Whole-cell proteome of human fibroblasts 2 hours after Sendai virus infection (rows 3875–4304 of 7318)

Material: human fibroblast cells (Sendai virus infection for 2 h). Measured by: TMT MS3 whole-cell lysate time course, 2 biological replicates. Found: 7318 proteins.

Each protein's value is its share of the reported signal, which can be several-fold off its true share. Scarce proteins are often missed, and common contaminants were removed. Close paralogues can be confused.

Rank	Gene	Description	Share (ppm)
3875	MRI1	Methylthioribose-1-phosphate isomerase	61
3876	LOX	Protein-lysine 6-oxidase	61
3877	NOB1	RNA-binding protein NOB1	61
3878	FIBP	Acidic fibroblast growth factor intracellular-binding protein	61
3879	ITPR1	Inositol 1,4,5-trisphosphate-gated calcium channel ITPR1	61
3880	PLEKHA2	Pleckstrin homology domain-containing family A member 2	61
3881	TMEM119	Transmembrane protein 119	61
3882	WDR77	Methylosome protein WDR77	61
3883	SECISBP2L	Selenocysteine insertion sequence-binding protein 2-like	61
3884	TXNRD2	Thioredoxin reductase 2, mitochondrial	61
3885	POLR2C	DNA-directed RNA polymerase II subunit RPB3	61
3886	VIPAS39	Spermatogenesis-defective protein 39 homolog	61
3887	ATF2	Cyclic AMP-dependent transcription factor ATF-2	61
3888	FER	Tyrosine-protein kinase Fer	61
3889	TNFAIP2	Tumor necrosis factor alpha-induced protein 2	61
3890	NAA16	N-alpha-acetyltransferase 16, NatA auxiliary subunit	61
3891	TST	Thiosulfate sulfurtransferase	61
3892	HSPB8	Heat shock protein beta-8	61
3893	TARS2	Threonine--tRNA ligase, mitochondrial	61
3894	UPF3B	Regulator of nonsense transcripts 3B	61
3895	PRMT3	Protein arginine N-methyltransferase 3	61
3896	ANKRD52	Serine/threonine-protein phosphatase 6 regulatory ankyrin repeat subunit C	61
3897	SMAP1	Stromal membrane-associated protein 1	61
3898	TMCO1	Calcium load-activated calcium channel	61
3899	SDF2L1	Stromal cell-derived factor 2-like protein 1	61
3900	MBD1	Methyl-CpG-binding domain protein 1	61
3901	TRUB1	Pseudouridylate synthase TRUB1	61
3902	TFE3	Transcription factor E3	61
3903	ECD	Protein ecdysoneless homolog	61
3904	TIMMDC1	Complex I assembly factor TIMMDC1, mitochondrial	61
3905	MRTFB	Myocardin-related transcription factor B	61
3906	MTMR1	Phosphatidylinositol-3-phosphate phosphatase MTMR1	61
3907	SLC30A9	Proton-coupled zinc antiporter SLC30A9, mitochondrial	61
3908	DCP1B	mRNA-decapping enzyme 1B	60
3909	RFX5	DNA-binding protein RFX5	60
3910	DDX49	Probable ATP-dependent RNA helicase DDX49	60
3911	OSBPL9	Oxysterol-binding protein-related protein 9	60
3912	USP32	Ubiquitin carboxyl-terminal hydrolase 32	60
3913	SHOC2	Leucine-rich repeat protein SHOC-2	60
3914	NTN4	Netrin-4	60
3915	H2AC11	Histone H2A type 1	60
3916	MIB2	E3 ubiquitin-protein ligase MIB2	60
3917	PPP1R2	Protein phosphatase inhibitor 2	60
3918	ALG2	Alpha-1,3/1,6-mannosyltransferase ALG2	60
3919	HLCS	Biotin--protein ligase	60
3920	PSMG2	Proteasome assembly chaperone 2	60
3921	LTBP2	Latent-transforming growth factor beta-binding protein 2	60
3922	BAIAP2L1	BAR/IMD domain-containing adapter protein 2-like 1	60
3923	STAMBPL1	AMSH-like protease	60
3924	PTPN2	Tyrosine-protein phosphatase non-receptor type 2	60
3925	PARG	Poly(ADP-ribose) glycohydrolase	60
3926	MLKL	Mixed lineage kinase domain-like protein	60
3927	FAM120B	Constitutive coactivator of peroxisome proliferator-activated receptor gamma	60
3928	UEVLD	Ubiquitin-conjugating enzyme E2 variant 3	60
3929	BAZ2A	Bromodomain adjacent to zinc finger domain protein 2A	60
3930	LYSMD2	LysM and putative peptidoglycan-binding domain-containing protein 2	60
3931	STX6	Syntaxin-6	60
3932	MRPS17	Small ribosomal subunit protein uS17m	60
3933	FERMT1	Fermitin family homolog 1	60
3934	CCDC137	Coiled-coil domain-containing protein 137	60
3935	ATP13A3	Polyamine-transporting ATPase 13A3	60
3936	PRPF38B	Pre-mRNA-splicing factor 38B	60
3937	ELP4	Elongator complex protein 4	60
3938	EPM2AIP1	EPM2A-interacting protein 1	60
3939	KNSTRN	Small kinetochore-associated protein	59
3940	PLD3	5'-3' exonuclease PLD3	59
3941	TRIT1	tRNA dimethylallyltransferase	59
3942	CHMP6	Charged multivesicular body protein 6	59
3943	GALNS	N-acetylgalactosamine-6-sulfatase	59
3944	BLOC1S3	Biogenesis of lysosome-related organelles complex 1 subunit 3	59
3945	MSRB3	Methionine-R-sulfoxide reductase B3	59
3946	ABHD16A	Phosphatidylserine lipase ABHD16A	59
3947	SMURF2	E3 ubiquitin-protein ligase SMURF2	59
3948	TMOD1	Tropomodulin-1	59
3949	ABCB6	ATP-binding cassette sub-family B member 6	59
3950	FKBP11	Peptidyl-prolyl cis-trans isomerase FKBP11	59
3951	TFIP11	Tuftelin-interacting protein 11	59
3952	MED4	Mediator of RNA polymerase II transcription subunit 4	59
3953	LPCAT1	Lysophosphatidylcholine acyltransferase 1	59
3954	NDUFS6	NADH dehydrogenase [ubiquinone] iron-sulfur protein 6, mitochondrial	59
3955	MORF4L1	Mortality factor 4-like protein 1	59
3956	UBE2C	Ubiquitin-conjugating enzyme E2 C	59
3957	CAMK1	Calcium/calmodulin-dependent protein kinase type 1	59
3958	PI4KB	Phosphatidylinositol 4-kinase beta	59
3959	WIZ	Protein Wiz	59
3960	RPL37	Large ribosomal subunit protein eL37	59
3961	FST	Follistatin	59
3962	SRPX	Sushi repeat-containing protein SRPX	59
3963	NENF	Neudesin	59
3964	GALNT7	N-acetylgalactosaminyltransferase 7	59
3965	WIPF2	WAS/WASL-interacting protein family member 2	59
3966	PHAX	Phosphorylated adapter RNA export protein	59
3967	ATP12A	Potassium-transporting ATPase alpha chain 2	59
3968	RP2	Protein XRP2	59
3969	TMEM131	Transmembrane protein 131	59
3970	KPNA3	Importin subunit alpha-4	59
3971	WFDC1	WAP four-disulfide core domain protein 1	59
3972	PMVK	Phosphomevalonate kinase	59
3973	IRGQ	Immunity-related GTPase family Q protein	59
3974	RPL35	Large ribosomal subunit protein uL29	59
3975	NDC1	Nucleoporin NDC1	59
3976	BCL7C	B-cell CLL/lymphoma 7 protein family member C	59
3977	LGMN	Legumain	59
3978	CNPY3	Protein canopy homolog 3	59
3979	APOL2	Apolipoprotein L2	59
3980	NT5C	5'(3')-deoxyribonucleotidase, cytosolic type	59
3981	GNA12	Guanine nucleotide-binding protein subunit alpha-12	59
3982	MOCS2	Molybdopterin synthase catalytic subunit	59
3983	BTN2A1	Butyrophilin subfamily 2 member A1	59
3984	GGA2	ADP-ribosylation factor-binding protein GGA2	58
3985	VRK2	Serine/threonine-protein kinase VRK2	58
3986	POMK	Protein O-mannose kinase	58
3987	NDUFB5	NADH dehydrogenase [ubiquinone] 1 beta subcomplex subunit 5, mitochondrial	58
3988	RBPMS	RNA-binding protein with multiple splicing	58
3989	FZD6	Frizzled-6	58
3990	RDH11	Retinol dehydrogenase 11	58
3991	SSR4	Translocon-associated protein subunit delta	58
3992	ARF6	ADP-ribosylation factor 6	58
3993	PRKD1	Serine/threonine-protein kinase D1	58
3994	PEX5	Peroxisomal targeting signal 1 receptor	58
3995	FAM111A	Serine protease FAM111A	58
3996	SLC25A6	ADP/ATP translocase 3	58
3997	UNC5B	Netrin receptor UNC5B	58
3998	NIP7	60S ribosome subunit biogenesis protein NIP7 homolog	58
3999	DMD	Dystrophin	58
4000	COX6B1	Cytochrome c oxidase subunit 6B1	58
4001	ERI1	3'-5' exoribonuclease 1	58
4002	DECR2	Peroxisomal 2,4-dienoyl-CoA reductase [(3E)-enoyl-CoA-producing]	58
4003	YARS2	Tyrosine--tRNA ligase, mitochondrial	58
4004	ASAP3	Arf-GAP with SH3 domain, ANK repeat and PH domain-containing protein 3	58
4005	RBM15B	Putative RNA-binding protein 15B	58
4006	POLR1B	DNA-directed RNA polymerase I subunit RPA2	58
4007	PVR	Poliovirus receptor	58
4008	USP33	Ubiquitin carboxyl-terminal hydrolase 33	58
4009	TBC1D17	TBC1 domain family member 17	58
4010	FADS3	Fatty acid desaturase 3	58
4011	SCARF2	Scavenger receptor class F member 2	58
4012	DOCK9	Dedicator of cytokinesis protein 9	58
4013	POMGNT1	Protein O-linked-mannose beta-1,2-N-acetylglucosaminyltransferase 1	58
4014	MBD3	Methyl-CpG-binding domain protein 3	58
4015	SUMO3	Small ubiquitin-related modifier 3	58
4016	RPP30	Ribonuclease P protein subunit p30	58
4017	PM20D2	Xaa-Arg dipeptidase	58
4018	LIMK2	LIM domain kinase 2	58
4019	BRAF	Serine/threonine-protein kinase B-raf	58
4020	RCOR1	REST corepressor 1	58
4021	NKTR	NK-tumor recognition protein	58
4022	TRAPPC12	Trafficking protein particle complex subunit 12	58
4023	RAB27A	Ras-related protein Rab-27A	58
4024	PLIN2	Perilipin-2	58
4025	INTS8	Integrator complex subunit 8	58
4026	TAB1	TGF-beta-activated kinase 1 and MAP3K7-binding protein 1	58
4027	DPP7	Dipeptidyl peptidase 2	58
4028	PIBF1	Progesterone-induced-blocking factor 1	58
4029	ACSF2	Medium-chain acyl-CoA ligase ACSF2, mitochondrial	57
4030	REEP3	Receptor expression-enhancing protein 3	57
4031	CTPS2	CTP synthase 2	57
4032	PPT1	Palmitoyl-protein thioesterase 1	57
4033	PLXND1	Plexin-D1	57
4034	LIN54	Protein lin-54 homolog	57
4035	ADPGK	ADP-dependent glucokinase	57
4036	TNRC18	Trinucleotide repeat-containing gene 18 protein	57
4037	PIGG	GPI ethanolamine phosphate transferase 2, catalytic subunit	57
4038	HLA-C	HLA class I histocompatibility antigen, C alpha chain	57
4039	CREB3L2	Cyclic AMP-responsive element-binding protein 3-like protein 2	57
4040	PGP	Glycerol-3-phosphate phosphatase	57
4041	TECPR2	Tectonin beta-propeller repeat-containing protein 2	57
4042	TMA7	Translation machinery-associated protein 7	57
4043	RIOX2	Ribosomal oxygenase 2	57
4044	BRIP1	Fanconi anemia group J protein	57
4045	TACO1	Translational activator of cytochrome c oxidase 1	57
4046	TMEM209	Transmembrane protein 209	57
4047	CRLF3	Cytokine receptor-like factor 3	57
4048	ABI2	Abl interactor 2	57
4049	CCNH	Cyclin-H	57
4050	CHD6	Chromodomain-helicase-DNA-binding protein 6	57
4051	CARS2	Probable cysteine--tRNA ligase, mitochondrial	57
4052	RBBP4	Histone-binding protein RBBP4	57
4053	RBMS3	RNA-binding motif, single-stranded-interacting protein 3	57
4054	NDE1	Nuclear distribution protein nudE homolog 1	57
4055	UFM1	Ubiquitin-fold modifier 1	57
4056	RFC3	Replication factor C subunit 3	57
4057	MED10	Mediator of RNA polymerase II transcription subunit 10	57
4058	CDCA5	Sororin	57
4059	GPX7	Glutathione peroxidase 7	57
4060	PDGFRA	Platelet-derived growth factor receptor alpha	57
4061	MTMR2	Phosphatidylinositol-3,5-bisphosphate 3-phosphatase MTMR2	57
4062	EFEMP2	EGF-containing fibulin-like extracellular matrix protein 2	57
4063	GALK2	N-acetylgalactosamine kinase	57
4064	WIPI1	WD repeat domain phosphoinositide-interacting protein 1	57
4065	NIPSNAP2	Protein NipSnap homolog 2	57
4066	DOK1	Docking protein 1	57
4067	CANT1	Soluble calcium-activated nucleotidase 1	57
4068	PRDM2	PR domain zinc finger protein 2	57
4069	TIMM23	Mitochondrial import inner membrane translocase subunit Tim23	57
4070	ARF5	ADP-ribosylation factor 5	56
4071	ZMYM3	Zinc finger MYM-type protein 3	56
4072	C2CD5	C2 domain-containing protein 5	56
4073	PIEZO1	Piezo-type mechanosensitive ion channel component 1	56
4074	SGCD	Delta-sarcoglycan	56
4075	SARS2	Serine--tRNA ligase, mitochondrial	56
4076	F3	Tissue factor	56
4077	FAM120C	Constitutive coactivator of PPAR-gamma-like protein 2	56
4078	SPG21	Maspardin	56
4079	ATP1B1	Sodium/potassium-transporting ATPase subunit beta-1	56
4080	EMC8	ER membrane protein complex subunit 8	56
4081	TBCK	TBC domain-containing protein kinase-like protein	56
4082	TRAPPC9	Trafficking protein particle complex subunit 9	56
4083	EXTL3	Exostosin-like 3	56
4084	MPHOSPH8	M-phase phosphoprotein 8	56
4085	USP25	Ubiquitin carboxyl-terminal hydrolase 25	56
4086	MOSPD2	Motile sperm domain-containing protein 2	56
4087	PRSS23	Serine protease 23	56
4088	DLC1	Rho GTPase-activating protein 7	56
4089	LYPLA2	Acyl-protein thioesterase 2	56
4090	SNRPG	Small nuclear ribonucleoprotein G	56
4091	COLEC12	Collectin-12	56
4092	CRYL1	Lambda-crystallin homolog	56
4093	MPST	3-mercaptopyruvate sulfurtransferase	56
4094	NARS2	Asparaginyl-tRNA synthetase	56
4095	BRD3	Bromodomain-containing protein 3	56
4096	TSN	Translin	56
4097	GIGYF1	GRB10-interacting GYF protein 1	56
4098	INTS14	Integrator complex subunit 14	56
4099	SDF2	Stromal cell-derived factor 2	56
4100	NDUFC2	NADH dehydrogenase [ubiquinone] 1 subunit C2	56
4101	UIMC1	BRCA1-A complex subunit RAP80	56
4102	CEP152	Centrosomal protein of 152 kDa	56
4103	SENP1	Sentrin-specific protease 1	56
4104	S100A3	Protein S100-A3	56
4105	SNX33	Sorting nexin-33	55
4106	FOSL2	Fos-related antigen 2	55
4107	NVL	Nuclear valosin-containing protein-like	55
4108	DCBLD1	Discoidin, CUB and LCCL domain-containing protein 1	55
4109	UBE2H	Ubiquitin-conjugating enzyme E2 H	55
4110	ARSA	Arylsulfatase A	55
4111	TBC1D10A	TBC1 domain family member 10A	55
4112	TRIM24	Transcription intermediary factor 1-alpha	55
4113	C5orf24	UPF0461 protein C5orf24	55
4114	PCBP4	Poly(rC)-binding protein 4	55
4115	H2AZ2	Histone H2A.V	55
4116	MTSS2	Protein MTSS 2	55
4117	IFT122	Intraflagellar transport protein 122 homolog	55
4118	DDX39A	ATP-dependent RNA helicase DDX39A	55
4119	HDDC2	5'-deoxynucleotidase HDDC2	55
4120	HEBP2	Heme-binding protein 2	55
4121	CLCN7	H(+)/Cl(-) exchange transporter 7	55
4122	BLM	RecQ-like DNA helicase BLM	55
4123	SCAPER	S phase cyclin A-associated protein in the endoplasmic reticulum	55
4124	SRC	Proto-oncogene tyrosine-protein kinase Src	55
4125	SENP6	Sentrin-specific protease 6	55
4126	RALB	Ras-related protein Ral-B	55
4127	ATL2	Atlastin-2	55
4128	IQSEC1	IQ motif and SEC7 domain-containing protein 1	55
4129	SIRT1	NAD-dependent protein deacetylase sirtuin-1	55
4130	ATP5MG	ATP synthase F(0) complex subunit g, mitochondrial	55
4131	ZFX	Zinc finger X-chromosomal protein	55
4132	POLD3	DNA polymerase delta subunit 3	55
4133	RHOT2	Mitochondrial Rho GTPase 2	55
4134	KCTD15	BTB/POZ domain-containing protein KCTD15	55
4135	C17orf75	Protein Njmu-R1	55
4136	ZNF687	Zinc finger protein 687	55
4137	CDK7	Cyclin-dependent kinase 7	54
4138	RALA	Ras-related protein Ral-A	54
4139	KRAS	GTPase KRas	54
4140	HSPA1L	Heat shock 70 kDa protein 1-like	54
4141	PHRF1	PHD and RING finger domain-containing protein 1	54
4142	ZDHHC5	Palmitoyltransferase ZDHHC5	54
4143	JMJD6	Bifunctional arginine demethylase and lysyl-hydroxylase JMJD6	54
4144	WDR18	WD repeat-containing protein 18	54
4145	PHKB	Phosphorylase b kinase regulatory subunit beta	54
4146	LSM1	U6 snRNA-associated Sm-like protein LSm1	54
4147	MINDY3	Ubiquitin carboxyl-terminal hydrolase MINDY-3	54
4148	IP6K1	Inositol hexakisphosphate kinase 1	54
4149	YTHDF1	YTH domain-containing family protein 1	54
4150	MRPL17	Large ribosomal subunit protein bL17m	54
4151	DPCD	Protein DPCD	54
4152	PTPRS	Receptor-type tyrosine-protein phosphatase S	54
4153	NAV2	Neuron navigator 2	54
4154	FBXO38	F-box only protein 38	54
4155	AAMDC	Mth938 domain-containing protein	54
4156	XRCC4	DNA repair protein XRCC4	54
4157	NOM1	Nucleolar MIF4G domain-containing protein 1	54
4158	VPS25	Vacuolar protein-sorting-associated protein 25	54
4159	NANP	N-acylneuraminate-9-phosphatase	54
4160	HDHD5	Haloacid dehalogenase-like hydrolase domain-containing 5	54
4161	MMAB	Corrinoid adenosyltransferase MMAB	54
4162	BYSL	Bystin	54
4163	ATP9A	Probable phospholipid-transporting ATPase IIA	54
4164	CEP43	Centrosomal protein 43	54
4165	VEZT	Vezatin	54
4166	COL8A1	Collagen alpha-1(VIII) chain	54
4167	SMN1	Survival motor neuron protein	54
4168	HDAC4	Histone deacetylase 4	54
4169	ANKRD54	Ankyrin repeat domain-containing protein 54	54
4170	FANCD2	Fanconi anemia group D2 protein	54
4171	STX2	Syntaxin-2	54
4172	PPP6R1	Serine/threonine-protein phosphatase 6 regulatory subunit 1	54
4173	GPATCH11	G patch domain-containing protein 11	54
4174	TOE1	Target of EGR1 protein 1	54
4175	GUF1	Translation factor GUF1, mitochondrial	54
4176	NEK6	Serine/threonine-protein kinase Nek6	54
4177	GCLC	Glutamate--cysteine ligase catalytic subunit	54
4178	RAB3D	Ras-related protein Rab-3D	54
4179	EFEMP1	EGF-containing fibulin-like extracellular matrix protein 1	54
4180	QSOX1	Sulfhydryl oxidase 1	53
4181	PSD3	PH and SEC7 domain-containing protein 3	53
4182	BCAS2	Pre-mRNA-splicing factor SPF27	53
4183	NCAPH2	Condensin-2 complex subunit H2	53
4184	ATP6V0A2	V-type proton ATPase 116 kDa subunit a 2	53
4185	NSMAF	Protein FAN	53
4186	ARMH3	Armadillo-like helical domain-containing protein 3	53
4187	EIF1B	Eukaryotic translation initiation factor 1b	53
4188	DDX52	Probable ATP-dependent RNA helicase DDX52	53
4189	COA7	Cytochrome c oxidase assembly factor 7	53
4190	LSM6	U6 snRNA-associated Sm-like protein LSm6	53
4191	NECTIN3	Nectin-3	53
4192	RPRD1A	Regulation of nuclear pre-mRNA domain-containing protein 1A	53
4193	GTF2H2C	General transcription factor IIH subunit 2-like protein	53
4194	PPP1R37	Protein phosphatase 1 regulatory subunit 37	53
4195	THG1L	Probable tRNA(His) guanylyltransferase	53
4196	PAXBP1	PAX3- and PAX7-binding protein 1	53
4197	C11orf68	UPF0696 protein C11orf68	53
4198	NADK2	NAD kinase 2, mitochondrial	53
4199	CMSS1	Protein CMSS1	53
4200	ZFC3H1	Zinc finger C3H1 domain-containing protein	53
4201	SEPTIN5	Septin-5	53
4202	POGLUT2	Protein O-glucosyltransferase 2	53
4203	POLR3D	DNA-directed RNA polymerase III subunit RPC4	53
4204	GADD45GIP1	Large ribosomal subunit protein mL64	53
4205	NUDT1	Oxidized purine nucleoside triphosphate hydrolase	53
4206	AGFG2	Arf-GAP domain and FG repeat-containing protein 2	53
4207	RAF1	RAF proto-oncogene serine/threonine-protein kinase	53
4208	GTF3C2	General transcription factor 3C polypeptide 2	53
4209	CCNA2	Cyclin-A2	53
4210	ARHGAP23	Rho GTPase-activating protein 23	53
4211	CCNYL1	Cyclin-Y-like protein 1	53
4212	OLFML3	Olfactomedin-like protein 3	53
4213	WDR73	Integrator complex assembly factor WDR73	53
4214	CBX6	Chromobox protein homolog 6	53
4215	SCAMP1	Secretory carrier-associated membrane protein 1	53
4216	PRIM1	DNA primase small subunit	53
4217	RRAD	GTP-binding protein RAD	53
4218	MYD88	Myeloid differentiation primary response protein MyD88	53
4219	NEDD4L	E3 ubiquitin-protein ligase NEDD4-like	53
4220	MTHFSD	Methenyltetrahydrofolate synthase domain-containing protein	53
4221	WDR45B	WD repeat domain phosphoinositide-interacting protein 3	53
4222	NIT1	Deaminated glutathione amidase	52
4223	CLSPN	Claspin	52
4224	ALPK2	Alpha-protein kinase 2	52
4225	KATNAL1	Katanin p60 ATPase-containing subunit A-like 1	52
4226	GSK3A	Glycogen synthase kinase-3 alpha	52
4227	EVI5L	EVI5-like protein	52
4228	DGCR8	Microprocessor complex subunit DGCR8	52
4229	CLNS1A	Methylosome subunit pICln	52
4230	STX8	Syntaxin-8	52
4231	TPST1	Protein-tyrosine sulfotransferase 1	52
4232	GTF2H4	General transcription factor IIH subunit 4	52
4233	CYRIB	CYFIP-related Rac1 interactor B	52
4234	PDCD6	Programmed cell death protein 6	52
4235	ADPRS	ADP-ribosylhydrolase ARH3	52
4236	ARAP3	Arf-GAP with Rho-GAP domain, ANK repeat and PH domain-containing protein 3	52
4237	POLR1F	DNA-directed RNA polymerase I subunit RPA43	52
4238	DIPK2A	Divergent protein kinase domain 2A	52
4239	C1R	Complement C1r subcomponent	52
4240	ACADSB	Short/branched chain specific acyl-CoA dehydrogenase, mitochondrial	52
4241	DNAJC11	DnaJ homolog subfamily C member 11	52
4242	MTRR	Methionine synthase reductase	52
4243	RELB	Transcription factor RelB	52
4244	PLPP3	Phospholipid phosphatase 3	52
4245	MYBL1	Myb-related protein A	52
4246	TAPT1	Transmembrane anterior posterior transformation protein 1 homolog	52
4247	PRPF39	Pre-mRNA-processing factor 39	52
4248	TRAF6	TNF receptor-associated factor 6	52
4249	IAH1	Isoamyl acetate-hydrolyzing esterase 1 homolog	52
4250	GAS6	Growth arrest-specific protein 6	52
4251	TRAPPC10	Trafficking protein particle complex subunit 10	52
4252	NUDT4	Diphosphoinositol polyphosphate phosphohydrolase 2	52
4253	NFS1	Cysteine desulfurase	52
4254	TOLLIP	Toll-interacting protein	52
4255	MED27	Mediator of RNA polymerase II transcription subunit 27	52
4256	DOCK6	Dedicator of cytokinesis protein 6	52
4257	ENO3	Beta-enolase	52
4258	ERBB2	Receptor tyrosine-protein kinase erbB-2	52
4259	RABL2A	Rab-like protein 2A	52
4260	ARMCX1	Armadillo repeat-containing X-linked protein 1	52
4261	TADA3	Transcriptional adapter 3	52
4262	LAMA1	Laminin subunit alpha-1	52
4263	ZNF830	Zinc finger protein 830	52
4264	DDX51	ATP-dependent RNA helicase DDX51	52
4265	ATG9A	Autophagy-related protein 9A	52
4266	TRMT13	tRNA:m(4)X modification enzyme TRM13 homolog	52
4267	PRTFDC1	Phosphoribosyltransferase domain-containing protein 1	52
4268	CXCL12	Stromal cell-derived factor 1	51
4269	ZFPL1	Zinc finger protein-like 1	51
4270	MGA	MAX gene-associated protein	51
4271	URB1	Nucleolar pre-ribosomal-associated protein 1	51
4272	MORF4L2	Mortality factor 4-like protein 2	51
4273	PHF6	PHD finger protein 6	51
4274	FZD1	Frizzled-1	51
4275	CHCHD4	Mitochondrial intermembrane space import and assembly protein 40	51
4276	RPE	Ribulose-phosphate 3-epimerase	51
4277	SMARCB1	SWI/SNF-related matrix-associated actin-dependent regulator of chromatin subfamily B member 1	51
4278	RNF121	E3 ubiquitin ligase RNF121	51
4279	ITFG1	T-cell immunomodulatory protein	51
4280	DHX32	Putative pre-mRNA-splicing factor ATP-dependent RNA helicase DHX32	51
4281	MROH1	Maestro heat-like repeat-containing protein family member 1	51
4282	MRPL16	Large ribosomal subunit protein uL16m	51
4283	TUT4	Terminal uridylyltransferase 4	51
4284	LSM4	U6 snRNA-associated Sm-like protein LSm4	51
4285	GABPA	GA-binding protein alpha chain	51
4286	SLC9A1	Sodium/hydrogen exchanger 1	51
4287	CDC26	Anaphase-promoting complex subunit CDC26	51
4288	BACC1	BPTF-associated chromatin complex component 1	51
4289	PHC3	Polyhomeotic-like protein 3	51
4290	ZFYVE21	Zinc finger FYVE domain-containing protein 21	51
4291	AATF	Protein AATF	51
4292	TFCP2	Alpha-globin transcription factor CP2	51
4293	FGF2	Fibroblast growth factor 2	51
4294	ADO	2-aminoethanethiol dioxygenase	51
4295	ZYG11B	Protein zyg-11 homolog B	51
4296	RSBN1L	Lysine-specific demethylase RSBN1L	51
4297	PTN	Pleiotrophin	51
4298	FASTKD5	FAST kinase domain-containing protein 5, mitochondrial	51
4299	TOMM20	Mitochondrial import receptor subunit TOM20 homolog	51
4300	PIN4	Peptidyl-prolyl cis-trans isomerase NIMA-interacting 4	51
4301	PHYH	Phytanoyl-CoA dioxygenase, peroxisomal	51
4302	TNFAIP1	BTB/POZ domain-containing adapter for CUL3-mediated RhoA degradation protein 2	50
4303	NDUFB3	NADH dehydrogenase [ubiquinone] 1 beta subcomplex subunit 3	50
4304	DENND5A	DENN domain-containing protein 5A	50